# Protein aggregate fraction from untreated senescent human BJ fibroblasts (rows 1–248 of 1489)

BJ cells are a human foreskin fibroblast line commonly used as a model of cellular senescence. Here, insoluble protein aggregates were pelleted by centrifugation from lysates of untreated senescent BJ cells. This fraction is the baseline for asking which proteins misfold and aggregate when vanadyl sulfate, a candidate senolytic, drives disulfide bond formation in senescent cells.

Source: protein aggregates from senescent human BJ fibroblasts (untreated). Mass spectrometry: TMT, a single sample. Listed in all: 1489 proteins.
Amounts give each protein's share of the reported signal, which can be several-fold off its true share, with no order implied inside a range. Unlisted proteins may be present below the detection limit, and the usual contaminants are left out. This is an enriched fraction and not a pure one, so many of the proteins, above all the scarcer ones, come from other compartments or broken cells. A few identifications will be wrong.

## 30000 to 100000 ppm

| gene | usual location |
| --- | --- |
| ACTB | cytoplasm and cytoskeleton |
| ACTG1 | cytoplasm and cytoskeleton |

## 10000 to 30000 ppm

| gene | usual location |
| --- | --- |
| ACTA2 | cytoplasm and cytoskeleton |
| AHNAK | nucleus |
| EEF1A1 | cytoplasm and nucleus |
| FLNA | cytoplasm and cell cortex |
| GAPDH | cytoplasm and cytosol |
| HSPA5 | endoplasmic reticulum and melanosome |
| HSPA8 | cytoplasm and melanosome |
| MYH9 | cytoplasm and cytoskeleton |
| P4HB | endoplasmic reticulum and melanosome |
| PKM | cytoplasm and nucleus |
| TUBA1A | cytoplasm and cytoskeleton |
| TUBA1C | cytoplasm and cytoskeleton |
| TUBA4A | cytoplasm and cytoskeleton |
| VIM | cytoplasm and cytoskeleton |

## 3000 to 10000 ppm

| gene | usual location |
| --- | --- |
| ACTN1 | cytoplasm and cytoskeleton |
| ACTN4 | nucleus and cytoplasm |
| ALDOA | cytoplasm and myofibril |
| ANXA2 | secreted and extracellular space |
| CALR | endoplasmic reticulum and cytoplasm |
| CKAP4 | endoplasmic reticulum and cell membrane |
| CLTC | cytoplasmic vesicle membrane and membrane |
| DES | cytoplasm and myofibril |
| EEF2 | cytoplasm and nucleus |
| ENO1 | cytoplasm and cell membrane |
| FLNB | cytoplasm and cell cortex |
| GYS1 |  |
| HSP90AA1 | nucleus and cytoplasm |
| HSP90AB1 | cytoplasm and melanosome |
| HSP90B1 | endoplasmic reticulum and sarcoplasmic reticulum lumen |
| HSPA1A | cytoplasm and nucleus |
| HSPB1 | cytoplasm and nucleus |
| KRT7 | cytoplasm |
| LDHA | cytoplasm |
| LGALS1 | secreted and extracellular space |
| MVP | cytoplasm and nucleus |
| MYH10 | cell projection and lamellipodium |
| MYH11 | melanosome |
| NME2 | cytoplasm and cell projection |
| PDIA3 | endoplasmic reticulum and melanosome |
| PFN1 | cytoplasm and cytoskeleton |
| PGAM1 |  |
| PGK1 | cytoplasm and cytosol |
| PLEC | cytoplasm and cytoskeleton |
| PPIA | cytoplasm and secreted |
| PPIB | virion and endoplasmic reticulum |
| PRDX1 | cytoplasm and melanosome |
| PRDX6 | cytoplasm and lysosome |
| S100A6 | nucleus and cytoplasm |
| SERPINH1 | endoplasmic reticulum |
| TAGLN | cytoplasm |
| TPI1 | cytoplasm |
| TUBB | cytoplasm and cytoskeleton |
| TUBB2A | cytoplasm and cytoskeleton |
| TUBB3 | cytoplasm and cytoskeleton |
| TUBB4B | cytoplasm and cytoskeleton |

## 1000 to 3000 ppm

| gene | usual location |
| --- | --- |
| AGL | cytoplasm |
| ALDH1A1 | cytoplasm and cytosol |
| ALDOC |  |
| ANPEP | cell membrane |
| ANXA1 | nucleus and cytoplasm |
| ANXA5 |  |
| ANXA6 | cytoplasm and melanosome |
| AP1B1 | Golgi and cytoplasmic vesicle |
| AP2A1 | cell membrane and membrane |
| AP2B1 | cell membrane and membrane |
| AP2M1 | cell membrane and membrane |
| ARF1 | Golgi and synapse |
| ARF4 | Golgi and membrane |
| ARF5 | Golgi and cytoplasm |
| ATP5F1A | mitochondrion and cell membrane |
| ATP5F1B | mitochondrion |
| BCAP31 | endoplasmic reticulum |
| CALD1 | cytoplasm and cytoskeleton |
| CALU | endoplasmic reticulum and Golgi |
| CANX | endoplasmic reticulum and mitochondrion |
| CAP1 | cell membrane |
| CAVIN1 | membrane and caveola |
| CD44 | cell membrane and cell projection |
| CFL1 | nucleus and cytoplasm |
| CFL2 | nucleus and cytoplasm |
| CLIC1 | nucleus and cytoplasm |
| CTSB | lysosome and melanosome |
| CTSD | lysosome and melanosome |
| CYB5R3 | endoplasmic reticulum and mitochondrion |
| DSTN |  |
| EEF1G |  |
| EHD2 | cell membrane and membrane |
| EIF4A1 | cytoplasm and perinuclear region |
| EIF4A2 |  |
| EIF5A | cytoplasm and nucleus |
| EZR | apical cell membrane and cell projection |
| FKBP10 | endoplasmic reticulum |
| GANAB | endoplasmic reticulum and Golgi |
| GDI2 | cytoplasm and membrane |
| GSN | cytoplasm and cytoskeleton |
| GSTP1 | cytoplasm and mitochondrion |
| GYG1 | cytoplasm and nucleus |
| HNRNPA1 | nucleus and cytoplasm |
| HNRNPA2B1 | nucleus and nucleoplasm |
| HNRNPK | cytoplasm and nucleus |
| HNRNPU | nucleus and chromosome |
| HSPA9 | mitochondrion and nucleus |
| HSPD1 | mitochondrion |
| INA |  |
| IQGAP1 | cell membrane and nucleus |
| ITGB1 | cell membrane and cell projection |
| KRT19 |  |
| KRT8 | cytoplasm and nucleus |
| LDHB | cytoplasm and mitochondrion |
| LMNA | nucleus and nucleoplasm |
| LRRC59 | microsome membrane and endoplasmic reticulum |
| MAP4 | cytoplasm and cytoskeleton |
| MDH2 | mitochondrion |
| MSN | cell membrane and cytoplasm |
| MYDGF | secreted and endoplasmic reticulum |
| MYL6 |  |
| MYO1C | cytoplasm and nucleus |
| MYOF | cell membrane and nucleus |
| NCL | nucleus and nucleolus |
| NES |  |
| NME1 | cytoplasm and nucleus |
| NPM1 | nucleus and nucleolus |
| P4HA1 | endoplasmic reticulum |
| PARK7 | cell membrane and cytoplasm |
| PDIA4 | endoplasmic reticulum and melanosome |
| PDIA6 | endoplasmic reticulum and cell membrane |
| PLIN3 | lipid droplet and endosome membrane |
| POTEI |  |
| PRDX2 | cytoplasm |
| RAB1A | Golgi and endoplasmic reticulum |
| RAB1B | cytoplasm and membrane |
| RAB8A | cell membrane and Golgi |
| RACK1 | cell membrane and cytoplasm |
| RAN | nucleus and cytoplasm |
| RDX | cell membrane and cytoplasm |
| RHOA | cell membrane and cytoplasm |
| RHOC | cell membrane and cleavage furrow |
| RPL10A | cytoplasm |
| RPL12 | cytoplasm |
| RPL23A | cytoplasm and nucleus |
| RPL4 | cytoplasm |
| RPL7A | cytoplasm |
| RPN1 | endoplasmic reticulum and melanosome |
| RPS12 | cytoplasm and nucleus |
| RPS2 | cytoplasm and nucleus |
| RPS27A | cytoplasm and nucleus |
| RPS3 | cytoplasm and nucleus |
| RPS3A | cytoplasm and nucleus |
| RPSA | cell membrane and cytoplasm |
| RRBP1 | endoplasmic reticulum |
| RTN4 | endoplasmic reticulum and cell membrane |
| S100A4 | secreted and nucleus |
| SAR1A | endoplasmic reticulum and Golgi |
| SAR1B | endoplasmic reticulum and Golgi |
| STBD1 | preautophagosomal structure membrane and endoplasmic reticulum |
| TAGLN2 |  |
| TALDO1 | nucleus and cytoplasm |
| TKT |  |
| TLN1 | cell projection and ruffle membrane |
| TPM1 | cytoplasm and cytoskeleton |
| TPM2 | cytoplasm and cytoskeleton |
| TPM3 | cytoplasm and cytoskeleton |
| TPM4 | cytoplasm and cytoskeleton |
| TUBB6 | cytoplasm and cytoskeleton |
| TUBB8 | cytoplasm and cytoskeleton |
| UBA1 | cytoplasm and mitochondrion |
| UCHL1 | cytoplasm and endoplasmic reticulum |
| VCL | cell membrane and cell junction |
| VCP | cytoplasm and cytosol |
| VDAC1 | mitochondrion and cell membrane |
| WDR1 | cytoplasm and cytoskeleton |
| YWHAB | cytoplasm and melanosome |
| YWHAE | nucleus and cytoplasm |
| YWHAG | cytoplasm and cytosol |
| YWHAH |  |
| YWHAQ | cytoplasm |
| YWHAZ | cytoplasm and melanosome |

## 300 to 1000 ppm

| gene | usual location |
| --- | --- |
| AP2A2 | cell membrane and membrane |
| ARHGDIA | cytoplasm |
| CAPZB | cytoplasm and cytoskeleton |
| CAV1 | Golgi and cell membrane |
| CDC42 | cell membrane and cytoplasm |
| CLIC4 | cytoplasm and cytoskeleton |
| CNN2 |  |
| COMT | cytoplasm and cell membrane |
| CORO1C | cell membrane and cell projection |
| COTL1 | cytoplasm and cytoskeleton |
| CSRP1 | nucleus |
| EEF1B2 |  |
| EHD1 | recycling endosome membrane and early endosome membrane |
| EIF3A | cytoplasm |
| EIF3B | cytoplasm and stress granule |
| EIF4G1 | cytoplasm and nucleus |
| ENO2 | cytoplasm and cell membrane |
| ERP44 | endoplasmic reticulum |
| FKBP9 | endoplasmic reticulum |
| GNAI2 | cytoplasm and cytoskeleton |
| GPI | cytoplasm and secreted |
| HADHA | mitochondrion |
| HMGB1 | nucleus and chromosome |
| HNRNPA3 | nucleus |
| HNRNPC | nucleus |
| HNRNPCL3 | nucleus |
| ILF3 | nucleus and nucleolus |
| LIMA1 | cytoplasm and cell junction |
| MYL12B |  |
| MYL9 | cytoplasm and cytoskeleton |
| MYO1B |  |
| NACA | cytoplasm and nucleus |
| P4HA2 | endoplasmic reticulum |
| PCBP1 | nucleus and cytoplasm |
| PEBP1 | cytoplasm |
| PLOD2 | rough endoplasmic reticulum membrane |
| PRDX5 | mitochondrion and cytoplasm |
| PYGB |  |
| RAB10 | cytoplasmic vesicle membrane and Golgi |
| RAB11A | cell membrane and endosome membrane |
| RAB11B | recycling endosome membrane and cytoplasmic vesicle |
| RAB2A | endoplasmic reticulum and melanosome |
| RAB35 | cell membrane and membrane |
| RAP1B | cell membrane and cytoplasm |
| RPL11 | nucleus and nucleolus |
| RPL27A | cytoplasm |
| RPL3 | nucleus and nucleolus |
| RPL6 | cytoplasm and cytosol |
| RPLP0 | nucleus and cytoplasm |
| RPLP2 |  |
| RPS11 | cytoplasm and nucleus |
| RPS16 | cytoplasm and nucleus |
| RPS17 | cytoplasm and nucleus |
| RPS19 | cytoplasm and nucleus |
| RPS24 | cytoplasm and nucleus |
| RPS4X | cytoplasm and nucleus |
| RPS8 | cytoplasm and membrane |
| SCP2 | peroxisome and cytoplasm |
| SEPTIN11 | cytoplasm and cytoskeleton |
| SEPTIN2 | cytoplasm and cytoskeleton |
| SLC25A5 | mitochondrion and membrane |
| SLC25A6 | mitochondrion and membrane |
| SND1 | cytoplasm and nucleus |
| SYNCRIP | cytoplasm and microsome |
| TGM2 | cytoplasm and cytosol |
| THY1 | cell membrane |
| TMED10 | endoplasmic reticulum and Golgi |
| TXN | nucleus and cytoplasm |
| XRCC6 | nucleus and chromosome |

The pellet is dominated by cytoskeletal proteins: actins, vimentin, filamins, myosins, tubulins and plectin. Endoplasmic reticulum chaperones and folding enzymes are also prominent, including BiP, calreticulin, protein disulfide-isomerases and endoplasmin. Because centrifugation also collects large cytoskeletal assemblies, this fraction is not purely misfolded protein.